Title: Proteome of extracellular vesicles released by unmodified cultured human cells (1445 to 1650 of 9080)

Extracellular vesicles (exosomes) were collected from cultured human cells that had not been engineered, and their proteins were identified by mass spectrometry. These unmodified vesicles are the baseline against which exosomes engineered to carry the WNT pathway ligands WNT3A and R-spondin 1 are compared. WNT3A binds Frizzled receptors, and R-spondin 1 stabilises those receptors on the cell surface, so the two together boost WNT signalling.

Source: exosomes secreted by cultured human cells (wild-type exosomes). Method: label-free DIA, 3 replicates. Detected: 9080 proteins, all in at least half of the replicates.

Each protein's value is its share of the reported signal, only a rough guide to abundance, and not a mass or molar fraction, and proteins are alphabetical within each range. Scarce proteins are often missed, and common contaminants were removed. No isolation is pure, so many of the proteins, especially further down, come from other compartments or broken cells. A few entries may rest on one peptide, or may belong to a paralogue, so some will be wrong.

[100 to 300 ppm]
• ADAMTS3
• AGTPBP1
• ARIH2
• B4GALNT3
• BAG5
• BAIAP2
• BRCC3
• CA2
• CANX
• CCN1
• CD320
• CHMP2B
• CLASP2
• COG7
• COL4A2
• COL6A1
• DDX21
• DUS3L
• DUSP12
• EPB41L5
• EPS15
• EXOSC2
• EXOSC9
• FANCD2
• FAT3
• FTSJ1
• GBA1
• GID8
• GLMP
• GNAQ
• GTF3C1
• HS6ST3
• IKBKB
• KIAA0319L
• KIF1A
• LAMP1
• LNPEP
• MACF1
• MPG
• NDRG3
• NEDD4L
• NF2
• NFKB2
• NOMO2
• NRN1
• NT5C
• NTN1
• PDXP
• PITPNB
• PRPS1
• PSMD9
• RAB35
• RNF213
• RUFY1
• SNRPB
• SNX5
• SORT1
• SVEP1
• TM9SF3
• TNKS1BP1
• TPMT
• TSEN34
• UBE3A
• USP47
• USP8
• WDR73

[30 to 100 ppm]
• ADISSP
• ADRM1
• ALPL
• AP1M1
• APPL1
• ARL3
• ARL6IP1
• ARMC6
• ASH2L
• ASPSCR1
• ATG16L1
• ATP6V1E1
• ATXN3
• BTAF1
• CAB39
• CADPS2
• CDC40
• CDC42BPB
• CFAP20
• CHGA
• CHMP1A
• CHMP5
• CHSY1
• COG5
• CORO7
• CRISPLD1
• CS
• CXorf38
• DESI1
• DHX29
• DHX36
• DNAJC3
• DPM1
• DPYSL4
• DSG2
• DYNLRB1
• EIF4G3
• EMG1
• EXOC5
• EXOC6B
• EXOC7
• EXOSC5
• FBXL18
• FBXO30
• FNTB
• FRYL
• FXR1
• FYN
• GAN
• GGPS1
• GIGYF2
• GOLGA3
• GPM6B
• GYG1
• HAUS5
• HDAC6
• HERC1
• HERC2
• HIP1
• HNRNPUL1
• HOOK1
• HPF1
• IFT27
• IPO9
• KPNA1
• KPNA3
• LAMTOR1
• LSR
• LTA4H
• LUC7L3
• MAGOHB
• MED23
• MEMO1
• METTL13
• MOB4
• MPP1
• MYH14
• MYO1B
• MYO6
• NACC1
• NCAM1
• NCAPG
• NEK7
• NICOL1
• NMB
• NOP56
• NPLOC4
• NPTX1
• NUDCD3
• NUDT5
• NUP188
• NUP54
• NXF1
• OSBPL11
• PAM
• PAPSS1
• PCMT1
• PFDN2
• PHKA1
• POLD2
• POLE
• POLR3D
• PPM1F
• PRDX2
• PRPF39
• PSME4
• PSPC1
• PTPN11
• PTPRJ
• RABGEF1
• RHOG
• ROCK1
• RRM2
• SEC24A
• SEMA3D
• SEZ6L2
• SH3PXD2B
• SHISA5
• SHOC2
• SMN1
• SNRNP70
• SNX29
• SRSF2
• TBC1D10B
• TBC1D9
• TGFB1
• TMEM123
• TP53
• TRIP12
• TSPAN4
• TTF2
• TTYH3
• UGGT1
• USP39
• VPS51
• WASF2
• XPO6
• YRDC
• ZCCHC8
• ZSWIM8